GLYMA_13G221500 60S ribosomal protein L38 in Glycine max

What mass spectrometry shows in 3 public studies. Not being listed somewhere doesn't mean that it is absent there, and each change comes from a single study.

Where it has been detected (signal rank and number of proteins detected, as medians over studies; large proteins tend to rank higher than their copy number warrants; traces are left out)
* tofu	rank 210 of 1300 (1 study)
* radicle	rank 530 of 3100 (1 study)
* miso (microbial community with Glycine max)	rank 780 of 1200 (1 study)
* root	rank 1800 of 5500 (1 study)